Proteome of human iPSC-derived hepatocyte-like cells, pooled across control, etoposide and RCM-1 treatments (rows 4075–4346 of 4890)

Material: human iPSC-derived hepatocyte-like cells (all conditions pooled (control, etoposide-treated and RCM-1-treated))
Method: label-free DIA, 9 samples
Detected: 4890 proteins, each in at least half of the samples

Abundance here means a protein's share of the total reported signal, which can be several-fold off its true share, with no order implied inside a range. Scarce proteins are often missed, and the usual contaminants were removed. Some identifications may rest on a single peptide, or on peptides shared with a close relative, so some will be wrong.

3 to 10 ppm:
gene name,name
AAR2,Protein AAR2 homolog
ABCC3,ATP-binding cassette sub-family C member 3
ABLIM1,Actin-binding LIM protein 1
ADO,2-aminoethanethiol dioxygenase
AFAP1,Actin filament-associated protein 1
AFAP1L2,Actin filament-associated protein 1-like 2
AGR3,Anterior gradient protein 3
ALG10,"Dol-P-Glc:Glc(2)Man(9)GlcNAc(2)-PP-Dol alpha-1,2-glucosyltransferase"
AMT,"Aminomethyltransferase, mitochondrial"
ANKHD1,Ankyrin repeat and KH domain-containing protein 1
ANKRD60,Ankyrin repeat domain-containing protein 60
ARHGEF11,Rho guanine nucleotide exchange factor 11
ARMC10,Armadillo repeat-containing protein 10
ARMC8,Armadillo repeat-containing protein 8
ARMC9,LisH domain-containing protein ARMC9
ATE1,Arginyl-tRNA--protein transferase 1
ATG101,Autophagy-related protein 101
AVL9,Late secretory pathway protein AVL9 homolog
BAMBI,BMP and activin membrane-bound inhibitor homolog
BGN,Biglycan
BIRC6,Dual E2 ubiquitin-conjugating enzyme/E3 ubiquitin-protein ligase BIRC6
BNIP3L,BCL2/adenovirus E1B 19 kDa protein-interacting protein 3-like
C1GALT1C1,C1GALT1-specific chaperone 1
C2,Complement C2
CACHD1,VWFA and cache domain-containing protein 1
CALHM5,Calcium homeostasis modulator protein 5
CAMLG,Guided entry of tail-anchored proteins factor CAMLG
CCDC187,Coiled-coil domain-containing protein 187
CCDC50,Coiled-coil domain-containing protein 50
CCDC93,Coiled-coil domain-containing protein 93
CDC42BPG,Serine/threonine-protein kinase MRCK gamma
CDKN2AIP,CDKN2A-interacting protein
CENPA,Histone H3-like centromeric protein A
CEP170,Centrosomal protein of 170 kDa
CHD1L,Chromodomain-helicase-DNA-binding protein 1-like
CIAPIN1,Anamorsin
CIR1,Corepressor interacting with RBPJ 1
CLYBL,"Citramalyl-CoA lyase, mitochondrial"
CNNM3,Metal transporter CNNM3
CNNM4,Metal transporter CNNM4
CNOT7,CCR4-NOT transcription complex subunit 7
CPNE8,Copine-8
CRB3,Protein crumbs homolog 3
CRYZL1,Quinone oxidoreductase-like protein 1
CTNNAL1,Alpha-catulin
CUL7,Cullin-7
CYP3A7,Cytochrome P450 3A7
DCUN1D5,DCN1-like protein 5
DDX24,ATP-dependent RNA helicase DDX24
DDX52,Probable ATP-dependent RNA helicase DDX52
DHX16,Pre-mRNA-splicing factor ATP-dependent RNA helicase DHX16
DHX38,Pre-mRNA-splicing factor ATP-dependent RNA helicase PRP16
DMAC2L,"ATP synthase subunit s, mitochondrial"
DNAAF5,Dynein axonemal assembly factor 5
DNAJC17,DnaJ homolog subfamily C member 17
DOCK1,Dedicator of cytokinesis protein 1
DOP1B,Protein DOP1B
DPY30,Protein dpy-30 homolog
DTHD1,Death domain-containing protein 1
EDEM3,ER degradation-enhancing alpha-mannosidase-like protein 3
EEFSEC,Selenocysteine-specific elongation factor
EGF,Pro-epidermal growth factor
EIPR1,EARP and GARP complex-interacting protein 1
ELMO2,Engulfment and cell motility protein 2
EOGT,EGF domain-specific O-linked N-acetylglucosamine transferase
EPHB4,Ephrin type-B receptor 4
EPS8L1,Epidermal growth factor receptor kinase substrate 8-like protein 1
ERI3,ERI1 exoribonuclease 3
ESRP1,Epithelial splicing regulatory protein 1
ETV3L,ETS translocation variant 3-like protein
EXOSC4,Exosome complex component RRP41
EXT2,Exostosin-2
F10,Coagulation factor X
FAM120B,Constitutive coactivator of peroxisome proliferator-activated receptor gamma
FAM169A,Soluble lamin-associated protein of 75 kDa
FAM83B,Protein FAM83B
FBXO7,F-box only protein 7
FHL3,Four and a half LIM domains protein 3
FKBP15,FK506-binding protein 15
FLCN,Folliculin
GABPA,GA-binding protein alpha chain
GDPD1,Lysophospholipase D GDPD1
GFM2,"Ribosome-releasing factor 2, mitochondrial"
GIGYF2,GRB10-interacting GYF protein 2
GLMN,Glomulin
GNA14,Guanine nucleotide-binding protein subunit alpha-14
GNE,Bifunctional UDP-N-acetylglucosamine 2-epimerase/N-acetylmannosamine kinase
GNPDA2,Glucosamine-6-phosphate deaminase 2
GON7,EKC/KEOPS complex subunit GON7
GPD1,"Glycerol-3-phosphate dehydrogenase [NAD(+)], cytoplasmic"
GRAMD4,GRAM domain-containing protein 4
GRB10,Growth factor receptor-bound protein 10
GSDME,Gasdermin-E
GSKIP,GSK3B-interacting protein
GTF2E2,Transcription initiation factor IIE subunit beta
GTF2H1,General transcription factor IIH subunit 1
GTF3C3,General transcription factor 3C polypeptide 3
GTF3C4,General transcription factor 3C polypeptide 4
HAAO,"3-hydroxyanthranilate 3,4-dioxygenase"
HBS1L,HBS1-like protein
HECTD3,E3 ubiquitin-protein ligase HECTD3
HMBS,Porphobilinogen deaminase
HSPA12B,Heat shock 70 kDa protein 12B
HTT,Huntingtin
IGSF3,Immunoglobulin superfamily member 3
IKBKG,NF-kappa-B essential modulator
IL13RA1,Interleukin-13 receptor subunit alpha-1
IL5RA,Interleukin-5 receptor subunit alpha
IMPA2,Inositol monophosphatase 2
IMPACT,Protein IMPACT
INTS4,Integrator complex subunit 4
INTS5,Integrator complex subunit 5
IPO13,Importin-13
IPO8,Importin-8
IRF3,Interferon regulatory factor 3
ISCU,Iron-sulfur cluster assembly enzyme ISCU
ITGA7,Integrin alpha-7
ITPR1,"Inositol 1,4,5-trisphosphate-gated calcium channel ITPR1"
KIF1B,Kinesin-like protein KIF1B
KYAT1,Kynurenine--oxoglutarate transaminase 1
LAMA3,Laminin subunit alpha-3
LANCL2,LanC-like protein 2
LARP1B,La-related protein 1B
LETMD1,LETM1 domain-containing protein 1
LIN7A,Protein lin-7 homolog A
LMOD1,Leiomodin-1
LMX1B,LIM homeobox transcription factor 1-beta
LRATD2,Protein LRATD2
LRCH4,Leucine-rich repeat and calponin homology domain-containing protein 4
LTN1,E3 ubiquitin-protein ligase listerin
M6PR,Cation-dependent mannose-6-phosphate receptor
MAP2K3,Dual specificity mitogen-activated protein kinase kinase 3
MAPK9,Mitogen-activated protein kinase 9
MC5R,Melanocortin receptor 5
MCM9,DNA helicase MCM9
MED23,Mediator of RNA polymerase II transcription subunit 23
METTL17,"Ribosome assembly protein METTL17, mitochondrial"
METTL26,Methyltransferase-like 26
MICA,MHC class I polypeptide-related sequence A
MRI1,Methylthioribose-1-phosphate isomerase
MRPL1,Large ribosomal subunit protein uL1m
MRPS18B,Small ribosomal subunit protein mS40
MRPS7,Small ribosomal subunit protein uS7m
MUC5B,Mucin-5B
MYO5A,Unconventional myosin-Va
NAT1,Arylamine N-acetyltransferase 1
NCAM1,Neural cell adhesion molecule 1
NCDN,Neurochondrin
NDC1,Nucleoporin NDC1
NDFIP2,NEDD4 family-interacting protein 2
NELFA,Negative elongation factor A
NF1,Neurofibromin
NKIRAS2,NF-kappa-B inhibitor-interacting Ras-like protein 2
NMD3,60S ribosomal export protein NMD3
NOL11,Nucleolar protein 11
NOMO2,BOS complex subunit NOMO2
NRP1,Neuropilin-1
NUDT19,Acyl-coenzyme A diphosphatase NUDT19
OGFRL1,Opioid growth factor receptor-like protein 1
OSBPL3,Oxysterol-binding protein-related protein 3
OSGEPL1,"tRNA N6-adenosine threonylcarbamoyltransferase, mitochondrial"
OSTC,Oligosaccharyltransferase complex subunit OSTC
PCID2,PCI domain-containing protein 2
PDSS2,All trans-polyprenyl-diphosphate synthase PDSS2
PDYN,Proenkephalin-B
PEDS1,Plasmanylethanolamine desaturase 1
PFDN1,Prefoldin subunit 1
PHKB,Phosphorylase b kinase regulatory subunit beta
PIGO,"GPI ethanolamine phosphate transferase 3, catalytic subunit"
PIK3R1,Phosphatidylinositol 3-kinase regulatory subunit alpha
PIK3R4,Phosphoinositide 3-kinase regulatory subunit 4
PLCB3,"1-phosphatidylinositol 4,5-bisphosphate phosphodiesterase beta-3"
POLDIP3,Polymerase delta-interacting protein 3
PP6455,Putative uncharacterized protein PP6455
PPIP5K2,Inositol hexakisphosphate and diphosphoinositol-pentakisphosphate kinase 2
PPP2R1B,Serine/threonine-protein phosphatase 2A 65 kDa regulatory subunit A beta isoform
PPP4R2,Serine/threonine-protein phosphatase 4 regulatory subunit 2
PPWD1,Peptidylprolyl isomerase domain and WD repeat-containing protein 1
PRODH,"Proline dehydrogenase 1, mitochondrial"
PRR5,Proline-rich protein 5
PRXL2B,Prostamide/prostaglandin F synthase
PSME4,Proteasome activator complex subunit 4
PTGR2,Prostaglandin reductase 2
PTPN6,Tyrosine-protein phosphatase non-receptor type 6
PTPRA,Receptor-type tyrosine-protein phosphatase alpha
PTS,6-pyruvoyl tetrahydrobiopterin synthase
PUS1,Pseudouridylate synthase 1 homolog
PXMP2,Peroxisomal membrane protein 2
PYCARD,Apoptosis-associated speck-like protein containing a CARD
QSOX2,Sulfhydryl oxidase 2
RAB12,Ras-related protein Rab-12
RASA2,Ras GTPase-activating protein 2
RAVER1,Ribonucleoprotein PTB-binding 1
RBBP5,Retinoblastoma-binding protein 5
RBM26,RNA-binding protein 26
RCOR1,REST corepressor 1
RCOR3,REST corepressor 3
RGMA,Repulsive guidance molecule A
RICTOR,Rapamycin-insensitive companion of mTOR
RIPOR1,Rho family-interacting cell polarization regulator 1
RMND5A,E3 ubiquitin-protein transferase RMND5A
RNF25,E3 ubiquitin-protein ligase RNF25
RPP38,Ribonuclease P protein subunit p38
RPTOR,Regulatory-associated protein of mTOR
RRP9,U3 small nucleolar RNA-interacting protein 2
RTN4IP1,"NAD(P)H oxidoreductase RTN4IP1, mitochondrial"
SARDH,"Sarcosine dehydrogenase, mitochondrial"
SDR16C5,Epidermal retinol dehydrogenase 2
SELENOM,Selenoprotein M
SENP3,Sentrin-specific protease 3
SERINC3,Serine incorporator 3
SERPIND1,Heparin cofactor 2
SEZ6L2,Seizure 6-like protein 2
SFT2D2,Vesicle transport protein SFT2B
SHROOM2,Protein Shroom2
SIRT3,"NAD-dependent protein deacetylase sirtuin-3, mitochondrial"
SLC25A16,Solute carrier family 25 member 16
SLC25A22,Mitochondrial glutamate carrier 1
SLC2A10,"Solute carrier family 2, facilitated glucose transporter member 10"
SLC38A10,Solute carrier family 38 member 10
SLC38A9,Neutral amino acid transporter 9
SLC4A2,Anion exchange protein 2
SLC50A1,Sugar transporter SWEET1
SMARCAD1,SWI/SNF-related matrix-associated actin-dependent regulator of chromatin subfamily A containing DEAD/H box 1
SMCHD1,Structural maintenance of chromosomes flexible hinge domain-containing protein 1
SMIM12,Small integral membrane protein 12
SNX18,Sorting nexin-18
SPRYD7,SPRY domain-containing protein 7
SRPK2,SRSF protein kinase 2
SRXN1,Sulfiredoxin-1
ST3GAL1,"CMP-N-acetylneuraminate-beta-galactosamide-alpha-2,3-sialyltransferase 1"
STRN,Striatin
STX17,Syntaxin-17
STXBP6,Syntaxin-binding protein 6
TARS2,"Threonine--tRNA ligase, mitochondrial"
TGOLN2,Trans-Golgi network integral membrane protein 2
THBS3,Thrombospondin-3
THOC5,THO complex subunit 5
TIMMDC1,"Complex I assembly factor TIMMDC1, mitochondrial"
TMEM37,Voltage-dependent calcium channel gamma-like subunit
TOX4,TOX high mobility group box family member 4
TP53BP1,TP53-binding protein 1
TRABD,TraB domain-containing protein
TRAPPC11,Trafficking protein particle complex subunit 11
TRAPPC8,Trafficking protein particle complex subunit 8
TRIM56,E3 ubiquitin-protein ligase TRIM56
TRIP4,Activating signal cointegrator 1
TRIP6,Thyroid receptor-interacting protein 6
TSC1,Hamartin
TSTD3,Thiosulfate sulfurtransferase/rhodanese-like domain-containing protein 3
TTC1,Tetratricopeptide repeat protein 1
TTC27,Tetratricopeptide repeat protein 27
UBR2,E3 ubiquitin-protein ligase UBR2
ULBP2,UL16-binding protein 2
UNC93B1,Protein unc-93 homolog B1
UPF2,Regulator of nonsense transcripts 2
UQCC2,Ubiquinol-cytochrome c reductase complex assembly factor 2
USP25,Ubiquitin carboxyl-terminal hydrolase 25
UTP3,Something about silencing protein 10
UTP6,U3 small nucleolar RNA-associated protein 6 homolog
VIRMA,Protein virilizer homolog
VTI1A,Vesicle transport through interaction with t-SNAREs homolog 1A
WASH4P,Putative WAS protein family homolog 4
WDR43,WD repeat-containing protein 43
WDR48,WD repeat-containing protein 48
WDR82,WD repeat-containing protein 82
WIPI1,WD repeat domain phosphoinositide-interacting protein 1
XYLB,Xylulose kinase
YTHDC1,YTH domain-containing protein 1
ZC3HC1,Zinc finger C3HC-type protein 1
ZHX2,Zinc fingers and homeoboxes protein 2
ZNF22-AS1,Uncharacterized protein ZNF22-AS1